Title: soj, Chromosome partitioning protein Soj in Pseudomonas aeruginosa

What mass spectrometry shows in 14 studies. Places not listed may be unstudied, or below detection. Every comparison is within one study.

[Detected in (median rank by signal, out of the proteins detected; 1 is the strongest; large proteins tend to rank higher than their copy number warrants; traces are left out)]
• cultured cells (Pseudomonas aeruginosa with Pseudomonas phage WCHPA-P1) [no. 740 of 3400 (1 study)]
• cultured cells [no. 1300 of 2900 (12 studies, middle half 1100 to 1400)]
• cultured cells (Pseudomonas aeruginosa with Pseudomonas phage phiKZ) [no. 1400 of 3300 (1 study)]
• pellicle biofilm [no. 1200 of 1800 (1 study)]
• intracellular in epithelial cells (Pseudomonas aeruginosa with Homo sapiens) [no. 2000 of 4200 (1 study)]

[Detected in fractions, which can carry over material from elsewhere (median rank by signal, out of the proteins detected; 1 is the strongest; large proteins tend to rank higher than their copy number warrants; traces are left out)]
• cultured cells, soluble fraction [no. 550 of 2200 (1 study)]

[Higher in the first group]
• oxaborole-resistant mutant 7 vs wild type — Pseudomonas aeruginosa cultured in LB medium to early stationary phase — 1.5× (n=4)
• 10 µM D3 vs DMSO — Pseudomonas aeruginosa PAO1 cells — 2.1× (n=4)